== Intercellular adhesion molecule 1 (Icam1) in Mus musculus [P13597] (entries 1 to 162 of 325) ==

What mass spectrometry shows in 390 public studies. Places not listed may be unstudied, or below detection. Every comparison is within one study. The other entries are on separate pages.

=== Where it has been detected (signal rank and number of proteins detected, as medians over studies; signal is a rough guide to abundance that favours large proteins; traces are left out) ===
- liver sinusoidal endothelial cells | rank 130 of 6500 (1 study)
- lung | rank 280 of 5000 (21 studies, middle half 180 to 550)
- bronchoalveolar lavage fluid | rank 130 of 1100 (3 studies, 69 to 150)
- pulmonary artery smooth muscle cells | rank 290 of 2200 (1 study)
- urine | rank 150 of 610 (4 studies, 55 to 240)
- ascites | rank 280 of 1500 (2 studies, 220 to 330)
- liver endothelial cells | rank 520 of 4100 (1 study)
- lung fibroblasts | rank 680 of 7100 (1 study)
- blood serum | rank 240 of 840 (3 studies, 240 to 330)
- blood plasma | rank 270 of 800 (12 studies, middle half 230 to 300)
- kidney glomerulus | rank 990 of 8800 (1 study)
- mammary xenograft tumor (Homo sapiens with Mus musculus) | rank 970 of 8100 (1 study)
- cortical thymic epithelial cells | rank 590 of 2900 (1 study)
- glomerular endothelial cells | rank 710 of 4000 (1 study)
- back skin dermis | rank 500 of 1900 (1 study)
- spinal cord macrophages | rank 1100 of 8400 (1 study)
- hepatocytes | rank 860 of 5300 (4 studies, 560 to 960)
- splenic red pulp macrophages | rank 980 of 6400 (1 study)
- adipose tissue | rank 1100 of 6500 (1 study)
- alveolar type 2 cells | rank 830 of 3700 (1 study)
- blood plasma (Mus musculus with Candida albicans) | rank 300 of 450 (1 study)
- glomerulus | rank 1100 of 6100 (5 studies, 760 to 2100)
- MutuDC cells | rank 1200 of 6400 (1 study)
- thymus | rank 1300 of 7900 (2 studies, 1200 to 1400)
- liver-recruited macrophages | rank 990 of 4600 (1 study)
- lung neutrophils | rank 930 of 4000 (2 studies, 770 to 1100)
- bone marrow-derived dendritic cells (Mus musculus with Murine coronavirus) | rank 780 of 2600 (1 study)
- lung endothelial cells | rank 470 of 900 (1 study)
- lung tumor | rank 1200 of 5000 (2 studies, 960 to 1300)
- abscess interface (Mus musculus with Staphylococcus aureus) | rank 770 of 2200 (1 study)
- hepatocellular carcinoma tumor | rank 560 of 1100 (1 study)
- primary hepatocytes | rank 1200 of 4900 (2 studies, 650 to 1700)
- bone marrow-derived macrophages | rank 1200 of 5100 (11 studies, middle half 850 to 1600)
- cecal submucosal edema | rank 770 of 2100 (1 study)
- cecum | rank 1100 of 4200 (1 study)
- cardiomyocytes | rank 1300 of 5500 (1 study)
- spleen | rank 1400 of 6600 (11 studies, middle half 1100 to 1700)
- bone marrow-derived dendritic cells | rank 1000 of 2900 (2 studies)
- gonadal adipose tissue | rank 1500 of 6400 (1 study)
- ear dermis | rank 850 of 2000 (1 study)
- glomeruli | rank 1900 of 9700 (1 study)
- activated B cells | rank 1700 of 7800 (2 studies, 800 to 2600)
- renal proximal tubule cells | rank 880 of 2000 (1 study)
- jejunum | rank 1700 of 7600 (2 studies, 1000 to 2400)
- γδT17 cells | rank 1600 of 6100 (1 study)
- calvarial osteoblasts | rank 1400 of 4800 (1 study)
- kidney abscess (Mus musculus with Staphylococcus aureus) | rank 930 of 2100 (1 study)
- kidney cortex | rank 880 of 1800 (1 study)
- synovial fluid | rank 940 of 2000 (1 study)
- thoracic aorta | rank 1900 of 7900 (1 study)
- cultured microglia | rank 1900 of 7000 (1 study)
- cardiac endothelial cells | rank 1000 of 2100 (1 study)
- reprogrammed hepatocytes | rank 1400 of 3800 (1 study)
- subcutaneous white adipose tissue | rank 1800 of 6100 (3 studies, 1500 to 2500)
- macrophages | rank 1700 of 5500 (2 studies, 460 to 3000)
- embryo head | rank 2000 of 7400 (1 study)
- bone marrow-derived macrophages (Mus musculus with Mycobacterium avium) | rank 1100 of 2100 (1 study)
- brain endothelial cells | rank 1900 of 6400 (2 studies, 770 to 3000)
- RAW264.7 cells | rank 1700 of 4900 (5 studies, 880 to 2300)
- colon (Mus musculus with Citrobacter rodentium) | rank 1700 of 4700 (1 study)
- type II pneumocytes | rank 980 of 1600 (1 study)
- pluripotent stem cells | rank 2100 of 7000 (1 study)
- B cells | rank 2000 of 6000 (3 studies, 1200 to 3800)
- preosteoclasts | rank 1900 of 5600 (1 study)
- kidney (Mus musculus with Mouse kidney parvovirus) | rank 1200 of 2100 (1 study)
- tendon | rank 1500 of 3600 (1 study)
- CD8+ T cells | rank 2100 of 6500 (10 studies, middle half 1600 to 2600)
- lung adenocarcinoma cells | rank 2000 of 5500 (1 study)
- kidney | rank 2000 of 5500 (22 studies, middle half 1600 to 2300)
- N9 microglia | rank 2100 of 6300 (1 study)
- RAW264.7 cells (Mus musculus with Streptococcus suis) | rank 1400 of 2800 (1 study)
- pancreatic cancer cells | rank 2300 of 7100 (1 study)
- cerebrospinal fluid | rank 1200 of 1900 (3 studies, 740 to 1500)
- intestine | rank 2100 of 6000 (4 studies, 1300 to 2700)
- microglia | rank 2100 of 6000 (9 studies, middle half 1500 to 2500)
- cortical astrocytes | rank 2200 of 6500 (1 study)
- IMG microglial cells | rank 2400 of 7700 (2 studies, 2300 to 2600)
- aorta | rank 1800 of 4400 (3 studies, 96 to 2100)
- embryonic stem cells | rank 2000 of 5000 (25 studies, middle half 1800 to 2400)
- T-cell blasts | rank 1900 of 4100 (1 study)
- BV-2 cells | rank 2300 of 6000 (3 studies, 1200 to 3400)
- CGR8 cells | rank 2300 of 6000 (1 study)
- cortex | rank 2400 of 6700 (1 study)
- cortico-hippocampal neurons | rank 1800 of 3800 (1 study)
- colon | rank 2700 of 8200 (4 studies, 2100 to 3200)
- lymph node T cells | rank 2500 of 7000 (1 study)
- skin fibroblasts | rank 2200 of 5400 (1 study)
- alveolar macrophages | rank 1900 of 4000 (1 study)
- natural killer cells | rank 2100 of 4600 (2 studies, 1500 to 2700)
- ML-1 cells | rank 2600 of 7000 (1 study)
- pericytes | rank 2200 of 5000 (1 study)
- large intestine | rank 2700 of 7300 (1 study)
- gonadal white adipocytes | rank 2800 of 7600 (1 study)
- liver | rank 2300 of 5300 (67 studies, middle half 1800 to 2700)
- subcutaneous adipose tissue | rank 2500 of 6200 (2 studies, 1700 to 3300)
- Hoxb8-derived macrophages | rank 2300 of 5100 (2 studies, 2100 to 2500)
- AML12 cells | rank 2500 of 5800 (2 studies, 1600 to 3400)
- mast cells | rank 2700 of 6600 (1 study)
- right atrium | rank 2500 of 5500 (2 studies, 2100 to 2800)
- skin | rank 2500 of 5400 (2 studies, 1100 to 3900)
- immortalized bone marrow-derived macrophages | rank 2100 of 3900 (4 studies, 1800 to 2400)
- J774A.1 cells | rank 2600 of 5900 (1 study)
- visceral adipose tissue | rank 2700 of 6400 (2 studies, 2700 to 2800)
- BMA3.1A7 cells | rank 2600 of 5500 (1 study)
- pancreatic cancer organoids | rank 2500 of 5100 (1 study)
- epididymal white adipose tissue | rank 2700 of 6200 (3 studies, 2100 to 2800)
- activated splenocytes | rank 2500 of 5000 (1 study)
- femur | rank 2700 of 6200 (1 study)
- Hepa 1-6 cells | rank 3100 of 7800 (1 study)
- CD4+ T cells | rank 3000 of 7100 (4 studies, 1700 to 3900)
- diaphragm | rank 2800 of 6100 (1 study)
- gastruloids | rank 2500 of 5000 (1 study)
- cortical cultures (Mus musculus with Human alphaherpesvirus 1) | rank 2300 of 4100 (1 study)
- bone marrow | rank 3100 of 7600 (2 studies, 2600 to 3700)
- neuroblastoma tumor | rank 3300 of 8200 (2 studies, 2100 to 4500)
- cortical cultures | rank 2400 of 4200 (1 study)
- heart | rank 2600 of 4900 (11 studies, middle half 2300 to 3300)
- brown adipose tissue | rank 2900 of 6000 (3 studies, 1900 to 3500)
- left atrium | rank 2800 of 5300 (2 studies, 2300 to 3200)
- intestinal epithelial cells | rank 3300 of 7300 (1 study)
- peritoneal macrophages | rank 3200 of 6800 (1 study)
- circle of Willis | rank 2500 of 4000 (1 study)
- ileum | rank 3100 of 6100 (1 study)
- forearm bone | rank 3100 of 6400 (1 study)
- peritoneal mast cells | rank 2700 of 4700 (1 study)
- sciatic nerve | rank 3400 of 7000 (3 studies, 2800 to 3600)
- small intestine | rank 3100 of 6000 (2 studies, 2200 to 4100)
- cytotoxic T cells | rank 3300 of 6700 (4 studies, 2500 to 3600)
- neural retina | rank 3000 of 5300 (1 study)
- heart left ventricle | rank 3000 of 5000 (3 studies, 2800 to 3600)
- proximal colon | rank 3300 of 5900 (1 study)
- colon epithelial cells | rank 3600 of 6800 (1 study)
- right ventricle | rank 3100 of 5000 (2 studies, 3000 to 3200)
- pelvis | rank 3400 of 6100 (1 study)
- ovary | rank 3700 of 6900 (2 studies, 3100 to 4200)
- kidney tubules | rank 3400 of 6100 (2 studies, 3400 to 3500)
- forebrain | rank 3900 of 7600 (1 study)
- colon epithelium (Mus musculus with Citrobacter rodentium) | rank 3600 of 6300 (1 study)
- stomach | rank 4000 of 7700 (3 studies, 2500 to 4600)
- immortalized macrophages | rank 3200 of 4900 (1 study)
- brain | rank 4100 of 7900 (2 studies, 2400 to 5800)
- peritoneal exudate cells | rank 3200 of 4700 (1 study)
- pancreatic islets | rank 3600 of 5900 (3 studies, 2800 to 5600)
- left ventricle | rank 3300 of 4900 (3 studies, 3200 to 3600)
- skeletal muscle | rank 4200 of 7500 (2 studies, 4000 to 4400)
- paw skin | rank 4100 of 6900 (2 studies, 3700 to 4400)
- Th2 cells | rank 4200 of 7200 (1 study)
- Th17 cells | rank 3900 of 6000 (1 study)
- MH22a cells | rank 4100 of 6300 (1 study)
- distal colon | rank 4000 of 6000 (1 study)
- NSC-34 cells | rank 4200 of 6300 (1 study)
- hippocampal neurons | rank 4500 of 7300 (2 studies, 3800 to 5200)
- blood progenitor cells | rank 4800 of 8300 (1 study)
- Ba/F3 cells | rank 4000 of 5700 (1 study)
- hepatoma cells | rank 5300 of 8600 (1 study)
- pancreas | rank 5000 of 7400 (2 studies, 4800 to 5100)
- thalamus | rank 5400 of 8800 (1 study)
- fibroblasts | rank 5300 of 7900 (1 study)
- testis | rank 6100 of 9500 (2 studies, 5400 to 6800)
- cortical neurons | rank 5900 of 8600 (1 study)

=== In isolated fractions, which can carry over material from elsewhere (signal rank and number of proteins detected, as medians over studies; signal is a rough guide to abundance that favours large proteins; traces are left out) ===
- embryonic stem cells, cell surface | rank 22 of 1000 (1 study)
- lung, extracellular vesicles | rank 36 of 2600 (1 study)